Lipids in blood plasma of pregnant women in Puerto Rico who delivered at term

Blood plasma was collected during pregnancy from women in a Puerto Rico pregnancy cohort that studies environmental exposures, such as phthalates and bisphenol A, and their links to oxidative stress and preterm birth. These women were the term-birth controls of a nested case–control comparison. Lipids were extracted and profiled by untargeted reversed-phase liquid chromatography–mass spectrometry in negative ion mode.

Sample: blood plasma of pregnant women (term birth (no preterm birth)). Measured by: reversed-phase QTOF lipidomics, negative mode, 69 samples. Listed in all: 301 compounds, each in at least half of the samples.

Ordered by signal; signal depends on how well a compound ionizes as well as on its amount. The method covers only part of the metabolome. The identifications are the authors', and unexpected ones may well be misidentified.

rank	name	seen in
1	FA 18:0	69/69
2	FA 16:0	69/69
3	FA 18:1	69/69
4	PC 34:2	69/69
5	FA 18:2	69/69
6	PE 38:6	69/69
7	LPC 16:0	69/69
8	SM 34:1	69/69
9	PC 36:2	69/69
10	PC 34:1	69/69
11	SM 42:2	69/69
12	PC 36:4	69/69
13	PE 38:4	69/69
14	PE 36:2	69/69
15	PC 36:3	69/69
16	Cer 42:1;O2	69/69
17	PE P-38:5	69/69
18	PE P-36:4	69/69
19	PE 36:4	69/69
20	PE 34:2	69/69
21	PE 38:5	69/69
22	PE P-38:4	69/69
23	PC 38:6	69/69
24	SM 42:1	69/69
25	PE 36:3	69/69
26	SM 40:1	69/69
27	PE 40:6	69/69
28	LPC 18:0	69/69
29	PE P-38:6	69/69
30	PC 38:4	69/69
31	Cer 42:2;O2	69/69
32	Cer 41:1;O2	69/69
33	PC 38:3	69/69
34	PI 38:4	69/69
35	PE P-36:3	69/69
36	PE P-36:2	69/69
37	Cer 40:1;O2	69/69
38	PE 34:3	69/69
39	SM 42:3	69/69
40	Arachidonic acid	69/69
41	PE P-40:6	69/69
42	PC 36:1	69/69
43	PE P-34:2	69/69
44	PC 38:5	69/69
45	SM 38:1	69/69
46	SM 34:2	69/69
47	FA 20:0	69/69
48	SM 40:2	69/69
49	PI 36:2	69/69
50	PE 38:3	69/69
51	SM 41:1	69/69
52	PE 36:1	69/69
53	GlcCer 34:1;O2	69/69
54	PC 34:3	69/69
55	LPC 18:1	69/69
56	PC 32:1	69/69
57	SM 35:1	69/69
58	PE P-38:3	69/69
59	SM 32:1	69/69
60	SM 36:1	69/69
61	SM 41:2	69/69
62	PE P-40:5	69/69
63	PE 40:5	69/69
64	PI 38:3	69/69
65	Cer 34:1;O2	69/69
66	SM 34:0	69/69
67	FA 22:0	69/69
68	PE 40:7	69/69
69	SM 36:2	69/69
70	LPC 18:2	69/69
71	Cer 43:1;O2	69/69
72	PE 36:5	69/69
73	PE P-40:4	69/69
74	PS 36:0	69/69
75	PC 32:0	69/69
76	FA 20:1	69/69
77	PC 40:6	69/69
78	FA 24:0	69/69
79	SM 33:1	69/69
80	PE P-34:1	69/69
81	PE P-36:1	69/69
82	PC 32:2	69/69
83	SM 39:1	69/69
84	PC 36:5	69/69
85	FA 20:2	69/69
86	PC P-38:3	69/69
87	PC P-38:4	69/69
88	LPE 18:0	69/69
89	GlcCer 40:1;O2	69/69
90	PC 40:5	69/69
91	Cer 38:1;O2	69/69
92	PC 38:2	69/69
93	Cer 41:2;O2	69/69
94	Cer 36:1;O2	69/69
95	Cer 40:2;O2	69/69
96	PC 35:2	69/69
97	GlcCer 42:1;O2	69/69
98	GlcCer 42:2;O2	69/69
99	PE 32:1	69/69
100	PE 40:4	68/69
101	PC P-34:0	69/69
102	PE 35:2	69/69
103	PC 33:2	69/69
104	PG 36:2	69/69
105	PC 40:4	69/69
106	PC P-36:4	69/69
107	PE 37:4	69/69
108	FA 24:1	69/69
109	Cer 42:0;O3	69/69
110	PE P-37:4	69/69
111	PC 30:0	67/69
112	PC P-34:2	69/69
113	GlcCer 41:1;O2	69/69
114	PC 40:8	63/69
115	SM 43:2	69/69
116	LPE 16:0	69/69
117	SM 38:2	69/69
118	PE P-38:2	69/69
119	PC P-36:1	69/69
120	PE P-36:5	69/69
121	LPC 20:4	69/69
122	PE 33:2	69/69
123	PE 38:7	69/69
124	FA 22:1	69/69
125	PG 36:1	58/69
126	SM 43:1	69/69
127	PC 40:7	69/69
128	LPE 18:1	69/69
129	PE P-40:3	69/69
130	PE 40:8	69/69
131	PE P-39:6	69/69
132	PE P-42:6	69/69
133	SM 42:4	69/69
134	PC 35:1	69/69
135	PC 33:1	69/69
136	PG 34:1	67/69
137	PC P-36:2	69/69
138	PC P-40:4	69/69
139	PE 35:4	69/69
140	PG 36:0	64/69
141	PE 39:6	69/69
142	PI 34:1	69/69
143	PC P-42:4	69/69
144	PC 35:4	69/69
145	PC 34:4	69/69
146	PC 37:6	69/69
147	PA 34:2	69/69
148	Cer 37:1;O2	69/69
149	PC 37:4	69/69
150	SM 36:0	69/69
151	Cer 34:0;O2	69/69
152	PC 35:3	68/69
153	PE P-42:5	69/69
154	PE 37:6	69/69
155	PE 37:5	69/69
156	PI 34:2	69/69
157	PI 36:1	67/69
158	PC P-34:1	64/69
159	SM 41:3;O2	69/69
160	PI 40:5	69/69
161	Cer 36:1;O3	69/69
162	SM 40:3	69/69
163	LPC 20:3	69/69
164	PE 36:0	69/69
165	PC 36:0	65/69
166	PE P-37:2	69/69
167	LPE 18:2	69/69
168	SM 36:3	69/69
169	PC 37:2	69/69
170	PE 35:1	69/69
171	PE 38:2	60/69
172	PE 35:3	69/69
173	PE P-34:0	69/69
174	PI 40:6	69/69
175	FA 24:2	69/69
176	SM 32:2	69/69
177	PE P-35:2	69/69
178	PI 36:4	69/69
179	PE P-38:1	69/69
180	PC 37:3	69/69
181	SM 37:1	69/69
182	Cer 36:0;O2	69/69
183	PE 37:3	69/69
184	PI 36:3	69/69
185	PE P-42:4	69/69
186	PG 33:0	69/69
187	PE P-37:6	69/69
188	LPE 20:4	69/69
189	PC 30:1	69/69
190	SM 39:2	69/69
191	PE P-40:2	69/69
192	PC P-32:0	67/69
193	PE P-39:4	66/69
194	PC 31:0	64/69
195	SM 44:2	69/69
196	PE 30:0	69/69
197	SM 43:3;O2	69/69
198	PC P-40:6	69/69
199	PE P-37:3	68/69
200	PE 39:4	65/69
201	PC 36:6	68/69
202	PA 38:6	69/69
203	Cer 32:1;O2	69/69
204	Cer 38:2;O2	69/69
205	LPC 16:1	69/69
206	PA 36:4	69/69
207	LPE 22:6	69/69
208	SM 32:0	60/69
209	PC P-38:6	64/69
210	Cer 33:1;O2	69/69
211	PE 37:2	65/69
212	Cer 42:0;O2	69/69
213	FA 22:2	69/69
214	GlcCer 38:1;O2	69/69
215	PE 32:0	68/69
216	PE P-34:3	69/69
217	PI 38:5	69/69
218	PC 42:10	65/69
219	FA 22:3	69/69
220	LPC 22:6	69/69
221	SM 44:3	69/69
222	SM 35:2	67/69
223	Cer 36:2;O2	69/69
224	PE 32:2	68/69
225	PE P-44:6	67/69
226	PC 33:0	65/69
227	Cer 42:2;O3	69/69
228	PE P-34:4	69/69
229	PC 39:6	69/69
230	PA 34:1	69/69
231	SM 30:1	69/69
232	Cer 34:2;O2	69/69
233	PE P-32:0	69/69
234	SM 38:3	69/69
235	FAHFA 36:0	69/69
236	LPC 15:0	68/69
237	LPC 20:1	69/69
238	PC 39:4	69/69
239	LPC 20:2	69/69
240	PE 33:1	69/69
241	PE P-35:4	69/69
242	PE P-36:6	69/69
243	PE 38:1	59/69
244	Cer 42:4;O2	67/69
245	GlcCer 36:1;O2	69/69
246	Cer 40:0;O2	69/69
247	PE P-37:0	69/69
248	Cer 42:3;O2	69/69
249	LPC 19:0	69/69
250	LPE 22:5	69/69
251	PE P-35:1	64/69
252	PC 31:1	58/69
253	Cer 41:3;O2	66/69
254	PE 34:4	69/69
255	SM 44:1	69/69
256	PC P-37:4	68/69
257	SM 31:1	69/69
258	PC 42:4	69/69
259	PE P-32:1	69/69
260	PG 36:3	64/69
261	SM 44:4;O2	66/69
262	PC P-36:5	55/69
263	PE 36:6	69/69
264	PG 34:2	69/69
265	PE P-32:2	69/69
266	LPC 14:0	69/69
267	PA 32:1	69/69
268	SM 33:2	68/69
269	LPE 20:3	69/69
270	LPC 22:5	69/69
271	PE P-41:6	67/69
272	Cer 39:1;O2	69/69
273	PE P-40:1	66/69
274	PS 38:4	62/69
275	PE 34:1	62/69
276	LPE 17:0	67/69
277	PC P-35:2	66/69
278	Cer 43:2;O2	69/69
279	PI 38:6	69/69
280	PE 33:0	69/69
281	LPC 20:0	69/69
282	PE 42:8	60/69
283	PC 42:2	64/69
284	PC 32:3	68/69
285	LPC 17:1	68/69
286	PC 29:0	53/69
287	PE 35:0	64/69
288	LPC 22:4	69/69
289	PE P-33:1	69/69
290	Cer 42:1;O3	44/69
291	PE P-33:2	69/69
292	PI 32:0	68/69
293	PE 42:10	68/69
294	LPC 18:3	68/69
295	Cer 34:0;O3	67/69
296	FA 24:3	69/69
297	PA 36:0	56/69
298	PC 30:2	68/69
299	FAHFA 40:3	39/69
300	LPC 20:5	69/69
301	PC 34:5	59/69

Free fatty acids lead the list, with stearic and palmitic acid followed by oleic and linoleic acid, because carboxylic acids ionize readily in negative mode; intensities therefore reflect ionization efficiency as well as amount. Polyunsaturated phosphatidylethanolamines such as PE 38:6 and PE 38:4, ethanolamine plasmalogens, phosphatidylcholines and sphingomyelins such as SM 34:1 make up much of the remainder, as expected for plasma lipoproteins.